Protein composition of the insoluble fraction of mouse Neuro-2a neuroblastoma cells (DMSO control) (rows 1–198 of 795)

Neuro-2a mouse neuroblastoma cells were treated with the DMSO solvent alone for 8 hours as the control in a study of protein aggregation during proteasome inhibition. After lysis, the insoluble material was collected, gel-separated and analysed by LC-MS/MS, and protein amounts were estimated by iBAQ. In untreated cells, this pellet mainly collects chromatin, cytoskeleton and large ribonucleoprotein assemblies.

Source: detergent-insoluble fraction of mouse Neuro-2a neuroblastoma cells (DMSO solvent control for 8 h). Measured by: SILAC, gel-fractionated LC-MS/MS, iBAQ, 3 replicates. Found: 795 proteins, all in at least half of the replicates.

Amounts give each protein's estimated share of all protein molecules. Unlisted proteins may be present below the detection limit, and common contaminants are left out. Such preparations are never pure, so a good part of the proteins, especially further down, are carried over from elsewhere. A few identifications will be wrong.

| Gene | Protein name | Amount (ppm) | Found in |
| --- | --- | --- | --- |
| H4c1 | Histone H4 | 210000 | 3/3 |
| Hist2h2aa1/H2ac20 | Histone H2A type 2-A | 180000 | 3/3 |
| H2bc9/H2bc4/H2bc14/… | Histone H2B type 1-H | 99000 | 3/3 |
| Actg1 | Actin, cytoplasmic 2 | 53000 | 3/3 |
| H1-1 | Histone H1.1 | 40000 | 3/3 |
| H3-5/H3-3a/H3c1 | Histone H3.3C | 34000 | 3/3 |
| H1-5 | Histone H1.5 | 25000 | 3/3 |
| Vim | Vimentin | 16000 | 3/3 |
| H1-4 | Histone H1.4 | 13000 | 3/3 |
| Hnrnpa2b1 | Heterogeneous nuclear ribonucleoproteins A2/B1 | 12000 | 3/3 |
| H1-3 | Histone H1.3 | 12000 | 3/3 |
| H2ac25/Hist1h2af/H2ac12/… | Histone H2A type 3 | 10000 | 3/3 |
| H2az1/H2az2 | Histone H2A.Z | 10000 | 3/3 |
| Npm1 | Nucleophosmin | 9900 | 3/3 |
| Hnrnpa1 | Heterogeneous nuclear ribonucleoprotein A1 | 8300 | 3/3 |
| Erh | Enhancer of rudimentary homolog | 6600 | 3/3 |
| Hspa8 | Heat shock cognate 71 kDa protein | 6300 | 3/3 |
| Hnrnpa3 | Heterogeneous nuclear ribonucleoprotein A3 | 6100 | 3/3 |
| Prph | Peripherin | 5100 | 3/3 |
| Cbx3 | Chromobox protein homolog 3 | 4900 | 3/3 |
| Fbl | rRNA 2'-O-methyltransferase fibrillarin | 4600 | 3/3 |
| Hspa5 | Endoplasmic reticulum chaperone BiP | 4600 | 3/3 |
| H2ax | Histone H2AX | 4500 | 3/3 |
| Hnrnpab | Heterogeneous nuclear ribonucleoprotein A/B | 4400 | 3/3 |
| H1-2 | Histone H1.2 | 4000 | 3/3 |
| Hnrnpk | Heterogeneous nuclear ribonucleoprotein K | 3900 | 3/3 |
| Elavl1 | ELAV-like protein 1 | 3900 | 3/3 |
| Actc1/Acta2/Acta1/… | Actin, alpha cardiac muscle 1 | 3900 | 3/3 |
| Hnrnpc | Heterogeneous nuclear ribonucleoproteins C1/C2 | 3500 | 3/3 |
| Rpl22 | Large ribosomal subunit protein eL22 | 3300 | 3/3 |
| H1-0 | Histone H1.0 | 3100 | 3/3 |
| Hnrnpd | Heterogeneous nuclear ribonucleoprotein D0 | 3000 | 3/3 |
| Ubc/Ubb/Rps27a/… | Polyubiquitin-C | 3000 | 3/3 |
| Ppib | Peptidyl-prolyl cis-trans isomerase B | 2600 | 3/3 |
| Hnrnph1 | Heterogeneous nuclear ribonucleoprotein H | 2600 | 3/3 |
| Hnrnpl | Heterogeneous nuclear ribonucleoprotein L | 2500 | 3/3 |
| Snu13 | NHP2-like protein 1 | 2100 | 3/3 |
| Ptbp1 | Polypyrimidine tract-binding protein 1 | 2100 | 3/3 |
| Sfpq | Splicing factor, proline- and glutamine-rich | 2000 | 3/3 |
| Tubb5 | Tubulin beta-5 chain | 1900 | 3/3 |
| Raly | RNA-binding protein Raly | 1900 | 3/3 |
| Srsf3 | Serine/arginine-rich splicing factor 3 | 1900 | 3/3 |
| Hnrnpu | Heterogeneous nuclear ribonucleoprotein U | 1800 | 3/3 |
| Rsl1d1 | Ribosomal L1 domain-containing protein 1 | 1800 | 3/3 |
| Ncl | Nucleolin | 1800 | 3/3 |
| Rcc1 | Regulator of chromosome condensation | 1700 | 3/3 |
| Ddx5 | Probable ATP-dependent RNA helicase DDX5 | 1700 | 3/3 |
| Rps14 | Small ribosomal subunit protein uS11 | 1600 | 3/3 |
| Tuba1b/Tuba1c/Tuba4a/… | Tubulin alpha-1B chain | 1600 | 3/3 |
| Macroh2a1 | Core histone macro-H2A.1 | 1600 | 3/3 |
| Ran/Rasl2-9 | GTP-binding nuclear protein Ran | 1600 | 3/3 |
| Rps27 | Small ribosomal subunit protein eS27 | 1500 | 3/3 |
| Myl6 | Myosin light polypeptide 6 | 1500 | 3/3 |
| Rpl4 | Large ribosomal subunit protein uL4 | 1500 | 3/3 |
| Banf1 | Barrier-to-autointegration factor | 1400 | 3/3 |
| Rpl18 | Large ribosomal subunit protein eL18 | 1400 | 3/3 |
| Eef1a1/Eef1a2 | Elongation factor 1-alpha 1 | 1300 | 3/3 |
| Fus | RNA-binding protein FUS | 1300 | 3/3 |
| Ywhaz | 14-3-3 protein zeta/delta | 1300 | 3/3 |
| Hsp90ab1 | Heat shock protein HSP 90-beta | 1300 | 3/3 |
| Srsf7 | Serine/arginine-rich splicing factor 7 | 1200 | 3/3 |
| Nop56 | Nucleolar protein 56 | 1200 | 3/3 |
| Nop10 | H/ACA ribonucleoprotein complex subunit 3 | 1200 | 3/3 |
| Hmgb2 | High mobility group protein B2 | 1200 | 3/3 |
| Snrpa1 | U2 small nuclear ribonucleoprotein A' | 1200 | 3/3 |
| Rpl23a | Large ribosomal subunit protein uL23 | 1200 | 3/3 |
| Snrpd3 | Small nuclear ribonucleoprotein Sm D3 | 1100 | 3/3 |
| Ybx1 | Y-box-binding protein 1 | 1100 | 3/3 |
| Csnk2a1 | Casein kinase II subunit alpha | 1100 | 3/3 |
| Rpl38 | Large ribosomal subunit protein eL38 | 1100 | 3/3 |
| Rbmxl1 | RNA binding motif protein, X-linked-like-1 | 1100 | 3/3 |
| Rpl27a | Large ribosomal subunit protein uL15 | 1100 | 3/3 |
| Sqstm1 | Sequestosome-1 | 1100 | 3/3 |
| Hnrnpa0 | Heterogeneous nuclear ribonucleoprotein A0 | 1000 | 3/3 |
| Ebna1bp2 | Probable rRNA-processing protein EBP2 | 1000 | 3/3 |
| Fau | Ubiquitin-like FUBI-ribosomal protein eS30 fusion protein | 1000 | 3/3 |
| Nop58 | Nucleolar protein 58 | 1000 | 3/3 |
| Hnrnpf | Heterogeneous nuclear ribonucleoprotein F | 1000 | 3/3 |
| Rpl14 | Large ribosomal subunit protein eL14 | 990 | 3/3 |
| Rps8 | Small ribosomal subunit protein eS8 | 970 | 3/3 |
| Rpl11 | Large ribosomal subunit protein uL5 | 960 | 3/3 |
| Srsf10 | Serine/arginine-rich splicing factor 10 | 960 | 3/3 |
| Rpl13 | Large ribosomal subunit protein eL13 | 960 | 3/3 |
| Nono | Non-POU domain-containing octamer-binding protein | 960 | 3/3 |
| Rpl7a | Large ribosomal subunit protein eL8 | 960 | 3/3 |
| Pcbp2 | Poly(rC)-binding protein 2 | 930 | 3/3 |
| Rps4x | Small ribosomal subunit protein eS4 | 910 | 3/3 |
| Srsf1 | Serine/arginine-rich splicing factor 1 | 890 | 3/3 |
| Chtop | Chromatin target of PRMT1 protein | 880 | 3/3 |
| Tardbp | TAR DNA-binding protein 43 | 880 | 3/3 |
| Rps15a | Small ribosomal subunit protein uS8 | 850 | 3/3 |
| Myl12b/Myl9 | Myosin regulatory light chain 12B | 850 | 3/3 |
| Vdac3 | Non-selective voltage-gated ion channel VDAC3 | 850 | 3/3 |
| Hnrnpm | Heterogeneous nuclear ribonucleoprotein M | 840 | 3/3 |
| Rps11 | Small ribosomal subunit protein uS17 | 840 | 3/3 |
| Rps20 | Small ribosomal subunit protein uS10 | 820 | 3/3 |
| Rpl10a | Large ribosomal subunit protein uL1 | 810 | 3/3 |
| Hspa9 | Stress-70 protein, mitochondrial | 800 | 3/3 |
| Rps13 | Small ribosomal subunit protein uS15 | 790 | 3/3 |
| Elavl2 | ELAV-like protein 2 | 790 | 3/3 |
| Rbm14 | RNA-binding protein 14 | 790 | 3/3 |
| Rpl23 | Large ribosomal subunit protein uL14 | 780 | 3/3 |
| Ilf2 | Interleukin enhancer-binding factor 2 | 780 | 3/3 |
| H2bc26/H2bu2/H2bc21 | Histone H2B type 3-B | 780 | 3/3 |
| Khdrbs1 | KH domain-containing, RNA-binding, signal transduction-associated protein 1 | 780 | 3/3 |
| Alyref/Alyref2 | THO complex subunit 4 | 770 | 3/3 |
| Lmna | Prelamin-A/C | 760 | 3/3 |
| Matr3 | Matrin-3 | 750 | 3/3 |
| Cbx5 | Chromobox protein homolog 5 | 740 | 3/3 |
| Rpl10/Rpl10l | Large ribosomal subunit protein uL16 | 730 | 3/3 |
| Rps7 | Small ribosomal subunit protein eS7 | 730 | 3/3 |
| Atp5f1b | ATP synthase F(1) complex catalytic subunit beta, mitochondrial | 720 | 3/3 |
| Nifk | MKI67 FHA domain-interacting nucleolar phosphoprotein | 720 | 3/3 |
| Rps9 | Small ribosomal subunit protein uS4 | 720 | 3/3 |
| Rplp2 | Large ribosomal subunit protein P2 | 720 | 3/3 |
| Snrpd1 | Small nuclear ribonucleoprotein Sm D1 | 710 | 3/3 |
| Emg1 | Ribosomal RNA small subunit methyltransferase NEP1 | 700 | 3/3 |
| Snrpe | Small nuclear ribonucleoprotein E | 700 | 3/3 |
| Hmgb1 | High mobility group protein B1 | 690 | 3/3 |
| Vdac1 | Non-selective voltage-gated ion channel VDAC1 | 610 | 3/3 |
| Rpl7 | Large ribosomal subunit protein uL30 | 600 | 3/3 |
| Capza2 | F-actin-capping protein subunit alpha-2 | 590 | 3/3 |
| Rpl6 | Large ribosomal subunit protein eL6 | 580 | 3/3 |
| Ddx39b | Spliceosome RNA helicase Ddx39b | 570 | 3/3 |
| Hnrnpdl | Heterogeneous nuclear ribonucleoprotein D-like | 560 | 3/3 |
| Cfl1 | Cofilin-1 | 550 | 3/3 |
| Ppia | Peptidyl-prolyl cis-trans isomerase A | 550 | 3/3 |
| Ftl1 | Ferritin light chain 1 | 530 | 3/3 |
| Gapdh | Glyceraldehyde-3-phosphate dehydrogenase | 530 | 3/3 |
| Fbll1 | RNA 2'-O-methyltransferase FBLL1 | 520 | 3/3 |
| Snrpg | Small nuclear ribonucleoprotein G | 520 | 3/3 |
| Rpl7l1 | Large ribosomal subunit protein uL30-like 1 | 510 | 3/3 |
| Rplp1 | Large ribosomal subunit protein P1 | 510 | 3/3 |
| Psip1 | PC4 and SFRS1-interacting protein | 490 | 3/3 |
| Rpl12 | Large ribosomal subunit protein uL11 | 490 | 3/3 |
| Eif4a3 | Eukaryotic initiation factor 4A-III | 480 | 3/3 |
| Rps3 | Small ribosomal subunit protein uS3 | 470 | 3/3 |
| Ddx21 | Nucleolar RNA helicase 2 | 460 | 3/3 |
| Nhp2 | H/ACA ribonucleoprotein complex subunit 2 | 460 | 3/3 |
| Tpm3 | Tropomyosin alpha-3 chain | 460 | 3/3 |
| Snrpa | U1 small nuclear ribonucleoprotein A | 450 | 3/3 |
| Actr2 | Actin-related protein 2 | 450 | 3/3 |
| Rpl36 | Large ribosomal subunit protein eL36 | 450 | 3/3 |
| Rpl17 | Large ribosomal subunit protein uL22 | 440 | 3/3 |
| Srsf2 | Serine/arginine-rich splicing factor 2 | 440 | 3/3 |
| Actbl2 | Beta-actin-like protein 2 | 440 | 3/3 |
| Tmpo | Lamina-associated polypeptide 2, isoforms alpha/zeta | 440 | 3/3 |
| Rpl30 | Large ribosomal subunit protein eL30 | 430 | 2/3 |
| Snrpd2 | Small nuclear ribonucleoprotein Sm D2 | 420 | 3/3 |
| Rnps1 | RNA-binding protein with serine-rich domain 1 | 420 | 3/3 |
| Ywhag | 14-3-3 protein gamma | 420 | 3/3 |
| Dhx9 | ATP-dependent RNA helicase A | 410 | 3/3 |
| Rpf2 | Ribosome production factor 2 homolog | 400 | 3/3 |
| Rbm8a | RNA-binding protein 8A | 400 | 3/3 |
| Mlf2 | Myeloid leukemia factor 2 | 400 | 3/3 |
| Rpl27 | Large ribosomal subunit protein eL27 | 390 | 3/3 |
| Vdac2 | Non-selective voltage-gated ion channel VDAC2 | 390 | 3/3 |
| Dhx15 | ATP-dependent RNA helicase DHX15 | 390 | 3/3 |
| Rps6 | Small ribosomal subunit protein eS6 | 390 | 3/3 |
| Rpl24 | Large ribosomal subunit protein eL24 | 380 | 3/3 |
| Pcbp3 | Poly(rC)-binding protein 3 | 370 | 3/3 |
| Nol7 | U3 small nucleolar RNA-associated protein NOL7 | 370 | 3/3 |
| Rrs1 | Ribosome biogenesis regulatory protein homolog | 370 | 3/3 |
| Rplp0 | Large ribosomal subunit protein uL10 | 370 | 3/3 |
| Tra2b | Transformer-2 protein homolog beta | 370 | 3/3 |
| Eno1 | Alpha-enolase | 370 | 3/3 |
| Rpl26 | Large ribosomal subunit protein uL24 | 370 | 3/3 |
| Hp1bp3 | Heterochromatin protein 1-binding protein 3 | 360 | 3/3 |
| Ppp1ca | Serine/threonine-protein phosphatase PP1-alpha catalytic subunit | 360 | 3/3 |
| Rpl21 | Large ribosomal subunit protein eL21 | 350 | 3/3 |
| Mrto4 | mRNA turnover protein 4 homolog | 350 | 3/3 |
| Eif6 | Eukaryotic translation initiation factor 6 | 350 | 3/3 |
| Rbm3 | RNA-binding protein 3 | 340 | 3/3 |
| Dynll2/Dynll1 | Dynein light chain 2, cytoplasmic | 340 | 3/3 |
| Nop2 | 28S rRNA (cytosine-C(5))-methyltransferase | 340 | 3/3 |
| Rpl8 | Large ribosomal subunit protein uL2 | 330 | 3/3 |
| Cenpv | Centromere protein V | 330 | 3/3 |
| Rrp7a | Ribosomal RNA-processing protein 7 homolog A | 330 | 3/3 |
| Rpl9 | Large ribosomal subunit protein uL6 | 320 | 3/3 |
| Rbbp7 | Histone-binding protein RBBP7 | 320 | 3/3 |
| Top2a | DNA topoisomerase 2-alpha | 320 | 3/3 |
| Sarnp | SAP domain-containing ribonucleoprotein | 310 | 3/3 |
| Lmnb1 | Lamin-B1 | 300 | 3/3 |
| Magoh/Magohb | Protein mago nashi homolog | 300 | 3/3 |
| Syncrip | Heterogeneous nuclear ribonucleoprotein Q | 290 | 3/3 |
| Slc25a4 | ADP/ATP translocase 1 | 290 | 3/3 |
| Gar1 | H/ACA ribonucleoprotein complex subunit 1 | 290 | 3/3 |
| Snrnp40 | U5 small nuclear ribonucleoprotein 40 kDa protein | 280 | 3/3 |
| Atp5f1a | ATP synthase F(1) complex subunit alpha, mitochondrial | 280 | 3/3 |
| Cbx1 | Chromobox protein homolog 1 | 280 | 3/3 |
| Csnk2b | Casein kinase II subunit beta | 280 | 3/3 |
| Rpsa | Small ribosomal subunit protein uS2 | 270 | 2/3 |
| Tpm4 | Tropomyosin alpha-4 chain | 270 | 2/3 |
| Mak16 | Protein MAK16 homolog | 270 | 3/3 |
| Rpl31 | Large ribosomal subunit protein eL31 | 270 | 3/3 |
| Pabpc1 | Polyadenylate-binding protein 1 | 260 | 3/3 |
| Hspd1 | 60 kDa heat shock protein, mitochondrial | 260 | 3/3 |
| Rps2 | Small ribosomal subunit protein uS5 | 250 | 3/3 |

Core and linker histones dominate, consistent with chromatin sedimenting with the insoluble material. Many hnRNPs, splicing factors and nucleolar proteins such as fibrillarin, nucleophosmin and nucleolin are also abundant, consistent with large ribonucleoprotein assemblies partitioning into this fraction. Vimentin and peripherin represent intermediate filaments, which resist extraction.